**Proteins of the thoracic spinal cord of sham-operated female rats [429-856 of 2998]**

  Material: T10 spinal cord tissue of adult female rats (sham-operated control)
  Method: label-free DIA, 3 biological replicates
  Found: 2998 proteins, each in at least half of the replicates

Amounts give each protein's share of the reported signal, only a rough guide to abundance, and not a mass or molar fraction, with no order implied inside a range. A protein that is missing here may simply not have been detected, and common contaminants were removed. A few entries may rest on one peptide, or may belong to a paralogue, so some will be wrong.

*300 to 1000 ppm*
Acadl (Long-chain specific acyl-CoA dehydrogenase, mitochondrial); Acsf2 (Medium-chain acyl-CoA ligase ACSF2, mitochondrial); Actr3 (Actin-related protein 3); Add1 (Alpha-adducin); Aldh9a1 (4-trimethylaminobutyraldehyde dehydrogenase); Arpc2 (Actin-related protein 2/3 complex subunit 2); Aspa (Aspartoacylase); Atic (Bifunctional purine biosynthesis protein ATIC); Atp1b3 (Sodium/potassium-transporting ATPase subunit beta-3); Atp2a2 (Sarcoplasmic/endoplasmic reticulum calcium ATPase 2); Atp5mpl (ATP synthase subunit ATP5MPL, mitochondrial); Basp1 (Brain acid soluble protein 1); Bin1 (Myc box-dependent-interacting protein 1); Cadm3 (Cell adhesion molecule 3); Camk2d (Calcium/calmodulin-dependent protein kinase type II subunit delta); Cand1 (Cullin-associated NEDD8-dissociated protein 1).
Capza2 (F-actin-capping protein subunit alpha-2); Cct2 (T-complex protein 1 subunit beta); Cct3 (T-complex protein 1 subunit gamma); Cd38 (ADP-ribosyl cyclase/cyclic ADP-ribose hydrolase 1); Cd44 (CD44 antigen); Cdc37 (Hsp90 co-chaperone Cdc37); Cept1 (Choline/ethanolaminephosphotransferase 1); Ckm (Creatine kinase M-type); Clic4 (Chloride intracellular channel protein 4); Cltc (Clathrin heavy chain 1); Cmpk1 (UMP-CMP kinase); Csrp1 (Cysteine and glycine-rich protein 1); Cyb5a (Cytochrome b5); Dnm3 (Dynamin-3); Echdc1 (Ethylmalonyl-CoA decarboxylase); Eef1g (Elongation factor 1-gamma).
Eif4a2 (Eukaryotic initiation factor 4A-II); Eif5a (Eukaryotic translation initiation factor 5A-1); Enpp6 (Glycerophosphocholine cholinephosphodiesterase ENPP6); Erp29 (Endoplasmic reticulum resident protein 29); Etfa (Electron transfer flavoprotein subunit alpha, mitochondrial); Etfb (Electron transfer flavoprotein subunit beta); Fau (Small ribosomal subunit protein eS30); Fth1 (Ferritin heavy chain); G6pdx (Glucose-6-phosphate 1-dehydrogenase); Glod4 (Glyoxalase domain-containing protein 4); Gmfb (Glia maturation factor beta); Gnaq (Guanine nucleotide-binding protein G(q) subunit alpha); Hapln2 (Hyaluronan and proteoglycan link protein 2); Hibadh (3-hydroxyisobutyrate dehydrogenase, mitochondrial); Hnrnpk (Heterogeneous nuclear ribonucleoprotein K); Hsd17b12 (Very-long-chain 3-oxoacyl-CoA reductase).
Hspa9 (Stress-70 protein, mitochondrial); Idh1 (Isocitrate dehydrogenase [NADP] cytoplasmic); Idh2 (Isocitrate dehydrogenase [NADP], mitochondrial); Idh3g (Isocitrate dehydrogenase [NAD] subunit gamma 1, mitochondrial); Isoc1 (Isochorismatase domain-containing protein 1); Ist1 (IST1 homolog); Ivd (Isovaleryl-CoA dehydrogenase, mitochondrial); Kcna1 (Potassium voltage-gated channel subfamily A member 1); Map1a (Microtubule-associated protein 1A); Map1b (Microtubule-associated protein 1B); Map1lc3a (Microtubule-associated protein 1 light chain 3 alpha); Map2 (Microtubule-associated protein 2); Me1 (NADP-dependent malic enzyme); Mgst1 (Microsomal glutathione S-transferase 1); Mt-nd5 (NADH-ubiquinone oxidoreductase chain 5); Mug2 (Murinoglobulin-2).
Myh4 (Myosin-4); Napa (Alpha-soluble NSF attachment protein); Ncdn (Neurochondrin); Ndufa9 (NADH dehydrogenase [ubiquinone] 1 alpha subcomplex subunit 9, mitochondrial); Ndufs4 (NADH dehydrogenase [ubiquinone] iron-sulfur protein 4, mitochondrial); Ndufv2 (NADH dehydrogenase [ubiquinone] flavoprotein 2, mitochondrial); Necap1 (Adaptin ear-binding coat-associated protein 1); Nras (GTPase NRas); Nudt3 (Diphosphoinositol polyphosphate phosphohydrolase 1); P56571 (ES1 protein homolog, mitochondrial); Pcp4 (Calmodulin regulator protein PCP4); Pdcd6 (Programmed cell death protein 6); Pgd (6-phosphogluconate dehydrogenase, decarboxylating); Pgm1 (Phosphoglucomutase-1); Phyhipl (Phytanoyl-CoA hydroxylase-interacting protein-like); Pip4k2a (Phosphatidylinositol 5-phosphate 4-kinase type-2 alpha).
Pitpnb (Phosphatidylinositol transfer protein beta isoform); Pls3 (Plastin-3); Pmpcb (Mitochondrial-processing peptidase subunit beta); Pnp (Purine nucleoside phosphorylase); Ppp1cc (Serine/threonine-protein phosphatase PP1-gamma catalytic subunit); Ppp3ca (Protein phosphatase 3 catalytic subunit alpha); Ppp3r1 (Calcineurin subunit B type 1); Prelp (Prolargin); Prx (Periaxin); Psma7 (Proteasome subunit alpha type-7); Psmb1 (Proteasome subunit beta type-1); Ptprz1 (Receptor-type tyrosine-protein phosphatase zeta); Pygm (Glycogen phosphorylase, muscle form); Rpl11 (Large ribosomal subunit protein uL5); Rps6 (Small ribosomal subunit protein eS6); Rps9 (Small ribosomal subunit protein uS4).
Rufy3 (Protein RUFY3); Scrn1 (Secernin-1); Septin8 (Septin-8); Sfxn3 (Sideroflexin-3); Sh3glb2 (Endophilin-B2); Sirpa (Tyrosine-protein phosphatase non-receptor type substrate 1); Slc14a1 (Urea transporter 1); Slc25a18 (Mitochondrial glutamate carrier 2); Slc32a1 (Vesicular inhibitory amino acid transporter); Slc3a2 (Amino acid transporter heavy chain SLC3A2); Sptan1 (Spectrin alpha chain, non-erythrocytic 1); Sv2a (Synaptic vesicle glycoprotein 2A); Tagln2 (Transgelin-2); Tcp1 (T-complex protein 1 subunit alpha); Timm13 (Mitochondrial import inner membrane translocase subunit Tim13); Tmem109 (Voltage-gated monoatomic cation channel TMEM109).
Tmsb4x (Thymosin beta-4); Tpm1 (Tropomyosin alpha-1 chain); Tspan2 (Tetraspanin-2); Tuba1c (Tubulin alpha-1C chain); Vapa (Vesicle-associated membrane protein-associated protein A); Wdr1 (WD repeat-containing protein 1).

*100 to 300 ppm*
A1i3 (Alpha-1-inhibitor 3); A1m (Alpha-1-macroglobulin); Aars1 (Alanine--tRNA ligase, cytoplasmic); Acly (ATP-citrate synthase); Acsbg1 (Long-chain-fatty-acid--CoA ligase ACSBG1); Acsl6 (Long-chain-fatty-acid--CoA ligase 6); Actr1a (Alpha-centractin); Actr2 (Actin-related protein 2); Acy1a (Aminoacylase-1A); Adcyap1r1 (Pituitary adenylate cyclase-activating polypeptide type I receptor); Add3 (Gamma-adducin); Adk (Adenosine kinase); Agpat4 (1-acyl-sn-glycerol-3-phosphate acyltransferase delta); Ahsg (Alpha-2-HS-glycoprotein); Akr7a2 (Aflatoxin B1 aldehyde reductase member 2); Alad (Delta-aminolevulinic acid dehydratase); Alcam (CD166 antigen); Aldh1a2 (Retinal dehydrogenase 2); Aldh1a7 (Aldehyde dehydrogenase, cytosolic 1); Aldh1l1 (Cytosolic 10-formyltetrahydrofolate dehydrogenase).
Aldh3a2 (Aldehyde dehydrogenase family 3 member A2); Aldh7a1 (Alpha-aminoadipic semialdehyde dehydrogenase); Anp32a (Acidic leucine-rich nuclear phosphoprotein 32 family member A); Anxa4 (Annexin A4); Ap1b1 (AP-1 complex subunit beta-1); Ap2a2 (AP-2 complex subunit alpha-2); Ap2m1 (AP-2 complex subunit mu); Apoa1 (Apolipoprotein A-I); Aprt (Adenine phosphoribosyltransferase); Arf6 (ADP-ribosylation factor 6); Arl3 (ADP-ribosylation factor-like protein 3); Arpc1a (Actin-related protein 2/3 complex subunit 1A); Arpc5 (Actin-related protein 2/3 complex subunit 5); Arpc5l (Actin-related protein 2/3 complex subunit 5-like protein); Atp2b1 (Plasma membrane calcium-transporting ATPase 1); Atp2b2 (Plasma membrane calcium-transporting ATPase 2); Atp5mk (ATP synthase F(0) complex subunit k, mitochondrial); Atp5pf (ATP synthase peripheral stalk subunit F6, mitochondrial); Atp6v0a1 (V-type proton ATPase 116 kDa subunit a 1); Atp6v1c1 (V-type proton ATPase subunit C 1).
Bdh1 (D-beta-hydroxybutyrate dehydrogenase, mitochondrial); Bsg (Basigin); C1qbp (Complement component 1 Q subcomponent-binding protein, mitochondrial); C3 (Complement C3); Ca1 (Carbonic anhydrase 1); Cacybp (Calcyclin-binding protein); Cadm2 (Cell adhesion molecule 2); Cat (Catalase); Cct5 (T-complex protein 1 subunit epsilon); Cd200 (OX-2 membrane glycoprotein); Cd82 (CD82 antigen); Cdipt (CDP-diacylglycerol--inositol 3-phosphatidyltransferase); Cds2 (Phosphatidate cytidylyltransferase 2); Chmp5 (Charged multivesicular body protein 5); Clic1 (Chloride intracellular channel protein 1); Cltb (Clathrin light chain B); Cnn3 (Calponin-3); Cnrip1 (CB1 cannabinoid receptor-interacting protein 1); Cntnap1 (Contactin-associated protein 1); Comt (Catechol O-methyltransferase).
Cops8 (COP9 signalosome complex subunit 8); Coro1a (Coronin-1A); Cox5b (Cytochrome c oxidase subunit 5B, mitochondrial); Cp (Ceruloplasmin); Cplx1 (Complexin-1); Crip1 (Cysteine-rich protein 1); Crip2 (Cysteine-rich protein 2); Cst3 (Cystatin-C); Cstb (Cystatin-B); Cyb5b (Cytochrome b5 type B); Cyb5r3 (NADH-cytochrome b5 reductase 3); Cyp4f4/Cyp4f3/Cyp4f6 (Cytochrome P450 4F4); Ddah2 (Putative hydrolase DDAH2); Ddx39a (ATP-dependent RNA helicase DDX39A); Dnajc5 (DnaJ homolog subfamily C member 5); Dnm1l (Dynamin-1-like protein); Dync1li1 (Cytoplasmic dynein 1 light intermediate chain 1); Dync1li2 (Cytoplasmic dynein 1 light intermediate chain 2); Dynlrb1 (Dynein light chain roadblock-type 1); Ech1 (Delta(3,5)-Delta(2,4)-dienoyl-CoA isomerase, mitochondrial).
Echs1 (Enoyl-CoA hydratase, mitochondrial); Eef1d (Elongation factor 1-delta); Efhd2 (EF-hand domain-containing protein D2); Ehd3 (EH domain-containing protein 3); Eif4h (Eukaryotic translation initiation factor 4H); Elob (Elongin-B); Eloc (Elongin-C); Enoph1 (Enolase-phosphatase E1); Epn1 (Epsin-1); Ermn (Ermin); Esd (S-formylglutathione hydrolase); Fabp4 (Fatty acid-binding protein, adipocyte); Fah (Fumarylacetoacetase); Fahd2a (Oxaloacetate tautomerase Fahd2a, mitochondrial); Fam162a (Protein FAM162A); Fasn (Fatty acid synthase); Fdps (Farnesyl pyrophosphate synthase); Fis1 (Mitochondrial fission 1 protein); Fkbp1a (Peptidyl-prolyl cis-trans isomerase FKBP1A); Fkbp4 (Peptidyl-prolyl cis-trans isomerase FKBP4).
Flnc (Filamin-C); Gabarapl2 (Gamma-aminobutyric acid receptor-associated protein-like 2); Gars1 (Glycine--tRNA ligase); Gda (Guanine deaminase); Glrx3 (Glutaredoxin-3); Gls (Glutaminase kidney isoform, mitochondrial); Gmpr (GMP reductase 1); Gnai1 (Guanine nucleotide-binding protein G(i) subunit alpha-1); Gnas (Guanine nucleotide-binding protein G(s) subunit alpha isoforms short); Gpx1 (Glutathione peroxidase 1); Gpx4 (Phospholipid hydroperoxide glutathione peroxidase); Gsto1 (Glutathione S-transferase omega-1); H1-0 (Histone H1.0); H1-5 (Histone H1.5); Hadha (Trifunctional enzyme subunit alpha, mitochondrial); Hint3 (Adenosine 5'-monophosphoramidase HINT3); Hk3 (Hexokinase-3); Hmgb1 (High mobility group protein B1); Hmox2 (Heme oxygenase 2); Hnrnpa3 (Heterogeneous nuclear ribonucleoprotein A3).
Hnrnpd (Heterogeneous nuclear ribonucleoprotein D0); Hnrnpdl (Heterogeneous nuclear ribonucleoprotein D-like); Hnrnpu (Heterogeneous nuclear ribonucleoprotein U); Hsbp1 (Heat shock factor-binding protein 1); Hsd17b4 (Peroxisomal multifunctional enzyme type 2); Hspa4 (Heat shock 70 kDa protein 4); Hsph1 (Heat shock protein 105 kDa); Ier3ip1 (Immediate early response 3-interacting protein 1); Impact (Protein IMPACT); Irgm (Immunity-related GTPase family M protein); Isyna1 (Inositol-3-phosphate synthase 1); Itgb1 (Integrin beta-1); Itih3 (Inter-alpha-trypsin inhibitor heavy chain H3); Jam3 (Junctional adhesion molecule C); Kcnab2 (Voltage-gated potassium channel subunit beta-2); Klc1 (Kinesin light chain 1); Kpnb1 (Importin subunit beta-1); Krt8 (Keratin, type II cytoskeletal 8); Kyat1 (Kynurenine--oxoglutarate transaminase 1); Lasp1 (LIM and SH3 domain protein 1).
Letm1 (Mitochondrial proton/calcium exchanger protein); Lsamp (Limbic system-associated membrane protein); Lum (Lumican); Maoa (Amine oxidase [flavin-containing] A); Maob (Amine oxidase [flavin-containing] B); Mapre2 (Microtubule-associated protein RP/EB family member 2); Marcksl1 (MARCKS-related protein); Mbl1 (Mannose-binding protein A); Mcts1 (Malignant T-cell-amplified sequence 1); Micos10 (MICOS complex subunit Mic10); Mink1 (Misshapen-like kinase 1); Mpc2 (Mitochondrial pyruvate carrier 2); Mt-cyb (Cytochrome b); Mt-nd1 (NADH-ubiquinone oxidoreductase chain 1); Mt-nd4 (NADH-ubiquinone oxidoreductase chain 4); Mtpn (Myotrophin); Mug1 (Murinoglobulin-1); Mvd (Diphosphomevalonate decarboxylase); Myadm (Myeloid-associated differentiation marker); Myl12b (Myosin regulatory light chain 12B).
Nap1l4 (Nucleosome assembly protein 1-like 4); Ncan (Neurocan core protein); Ncs1 (Neuronal calcium sensor 1); Ndrg3 (Protein NDRG3); Ndrg4 (Protein NDRG4); Ndufa10 (NADH dehydrogenase [ubiquinone] 1 alpha subcomplex subunit 10, mitochondrial); Ndufa11 (NADH dehydrogenase [ubiquinone] 1 alpha subcomplex subunit 11); Ndufb1 (NADH dehydrogenase [ubiquinone] 1 beta subcomplex subunit 1); Nedd8 (Ubiquitin-like protein NEDD8); Niban2 (Protein Niban 2); Nisch (Nischarin); Nit2 (Omega-amidase NIT2); Nqo1 (NAD(P)H dehydrogenase [quinone] 1); Nudc (Nuclear migration protein nudC); Ola1 (Obg-like ATPase 1); Orm1 (Alpha-1-acid glycoprotein); Oxct1 (Succinyl-CoA:3-ketoacid coenzyme A transferase 1, mitochondrial); P16391 (RT1 class I histocompatibility antigen, AA alpha chain); Pa2g4 (Proliferation-associated protein 2G4); Pabpc1 (Polyadenylate-binding protein 1).
Pafah1b1 (Platelet-activating factor acetylhydrolase IB subunit alpha); Paics (Bifunctional phosphoribosylaminoimidazole carboxylase/phosphoribosylaminoimidazole succinocarboxamide synthetase); Palm (Paralemmin-1); Pc (Pyruvate carboxylase, mitochondrial); Pcmt1 (Protein-L-isoaspartate(D-aspartate) O-methyltransferase); Pcyox1 (Prenylcysteine oxidase 1); Pdia4 (Protein disulfide-isomerase A4); Pepd (Xaa-Pro dipeptidase); Pfdn2 (Prefoldin subunit 2); Pfkl (ATP-dependent 6-phosphofructokinase, liver type); Pfkm (ATP-dependent 6-phosphofructokinase, muscle type); Pfkp (ATP-dependent 6-phosphofructokinase, platelet type); Pgls (6-phosphogluconolactonase); Pgrmc1 (Membrane-associated progesterone receptor component 1); Pgrmc2 (Membrane-associated progesterone receptor component 2); Phb2 (Prohibitin-2); Phyhip (Phytanoyl-CoA hydroxylase-interacting protein); Plekhb1 (Pleckstrin homology domain-containing family B member 1); Plekhf1 (Pleckstrin homology domain-containing family F member 1); Plgrkt (Plasminogen receptor (KT)).
Pllp (Plasmolipin); Pnpo (Pyridoxine-5'-phosphate oxidase); Ppid (Peptidyl-prolyl cis-trans isomerase D); Ppp1r14a (Protein phosphatase 1 regulatory subunit 14A); Ppp1r7 (Protein phosphatase 1 regulatory subunit 7); Ppp2r1b (Serine/threonine-protein phosphatase 2A 65 kDa regulatory subunit A beta isoform); Prkacb (cAMP-dependent protein kinase catalytic subunit beta); Prkar1a (cAMP-dependent protein kinase type I-alpha regulatory subunit); Prkar2a (cAMP-dependent protein kinase type II-alpha regulatory subunit); Prnp (Major prion protein); Prph (Peripherin); Prps1 (Ribose-phosphate pyrophosphokinase 1); Prxl2a (Peroxiredoxin-like 2A); Prxl2b (Prostamide/prostaglandin F synthase); Psma1 (Proteasome subunit alpha type-1); Psma3 (Proteasome subunit alpha type-3); Psma4 (Proteasome subunit alpha type-4); Psma5 (Proteasome subunit alpha type-5); Psma6 (Proteasome subunit alpha type-6); Psmb2 (Proteasome subunit beta type-2).
Psmb3 (Proteasome subunit beta type-3); Psmb4 (Proteasome subunit beta type-4); Psmb6 (Proteasome subunit beta type-6); Ptgr2 (Prostaglandin reductase 2); Ptpn11 (Tyrosine-protein phosphatase non-receptor type 11); Ptprf (Receptor-type tyrosine-protein phosphatase F); Qki (KH domain-containing RNA-binding protein QKI); Rab10 (Ras-related protein Rab-10); Rab14 (Ras-related protein Rab-14); Rab1b (Ras-related protein Rab-1B); Rab21 (Ras-related protein Rab-21); Rab4a (Ras-related protein Rab-4A); Rad23b (UV excision repair protein RAD23 homolog B); Rap2b (Ras-related protein Rap-2b); Rpl13 (Large ribosomal subunit protein eL13); Rpl13a (Large ribosomal subunit protein uL13); Rpl23 (Large ribosomal subunit protein uL14); Rpl27a (Large ribosomal subunit protein uL15); Rpl30 (Large ribosomal subunit protein eL30); Rpl34 (Large ribosomal subunit protein eL34).
Rpl36 (Large ribosomal subunit protein eL36); Rpl38 (Large ribosomal subunit protein eL38); Rplp1 (Large ribosomal subunit protein P1); Rps10 (Small ribosomal subunit protein eS10); Rps12 (Small ribosomal subunit protein eS12); Rps13 (Small ribosomal subunit protein uS15); Rps14 (Small ribosomal subunit protein uS11); Rps16 (Small ribosomal subunit protein uS9); Rps18 (Small ribosomal subunit protein uS13); Rps20 (Small ribosomal subunit protein uS10); Rps4x (Small ribosomal subunit protein eS4); Rps8 (Small ribosomal subunit protein eS8); S100a10 (Protein S100-A10); S100a8 (Protein S100-A8); Samm50 (Sorting and assembly machinery component 50 homolog); Sars1 (Serine--tRNA ligase, cytoplasmic); Scamp4 (Secretory carrier-associated membrane protein 4); Scg2 (Secretogranin-2); Scn4b (Sodium channel regulatory subunit beta-4); Scp2 (Sterol carrier protein 2).
Sdhd (Succinate dehydrogenase [ubiquinone] cytochrome b small subunit, mitochondrial); Sec22b (Vesicle-trafficking protein SEC22b); Septin2 (Septin-2); Septin5 (Septin-5); Septin9 (Septin-9); Serpina3l (Serine protease inhibitor A3L); Serpina3n (Serine protease inhibitor A3N); Serpinb1a (Leukocyte elastase inhibitor A); Set (Protein SET); Sfxn1 (Sideroflexin-1); Sfxn5 (Sideroflexin-5); Sgta (Small glutamine-rich tetratricopeptide repeat-containing protein alpha); Sh3glb1 (Endophilin-B1); Slc12a5 (Solute carrier family 12 member 5); Slc17a6 (Vesicular glutamate transporter 2); Slc1a3 (Excitatory amino acid transporter 1); Slc25a1 (Tricarboxylate transport protein, mitochondrial); Slc25a20 (Mitochondrial carnitine/acylcarnitine carrier protein); Slc30a7 (Zinc transporter 7); Slc44a1 (Choline transporter-like protein 1).
Slc6a1 (Sodium- and chloride-dependent GABA transporter 1); Slc6a5 (Sodium- and chloride-dependent glycine transporter 2); Snx1 (Sorting nexin-1); Ssr1 (Translocon-associated protein subunit alpha); Stk39 (STE20/SPS1-related proline-alanine-rich protein kinase); Stmn2 (Stathmin-2); Stx12 (Syntaxin-12); Stx7 (Syntaxin-7); Synj1 (Synaptojanin-1); Tagln (Transgelin); Tecr (Very-long-chain enoyl-CoA reductase); Tmem30a (Cell cycle control protein 50A); Tmem33 (Transmembrane protein 33); Tmx2 (Thioredoxin-related transmembrane protein 2); Tomm40 (Mitochondrial import receptor subunit TOM40 homolog); Tomm70 (Mitochondrial import receptor subunit TOM70); Tpd52l2 (Tumor protein D54); Tpt1 (Translationally-controlled tumor protein); Trappc3 (Trafficking protein particle complex subunit 3); Ttyh1 (Protein tweety homolog 1).
Tufm (Elongation factor Tu, mitochondrial); Txnl1 (Thioredoxin-like protein 1); Ubqln1 (Ubiquilin-1); Ufc1 (Ubiquitin-fold modifier-conjugating enzyme 1); Vamp3 (Vesicle-associated membrane protein 3); Vcan (Versican core protein); Vcl (Vinculin); Vkorc1 (Vitamin K epoxide reductase complex subunit 1); Wars1 (Tryptophan--tRNA ligase, cytoplasmic); Yars1 (Tyrosine--tRNA ligase, cytoplasmic).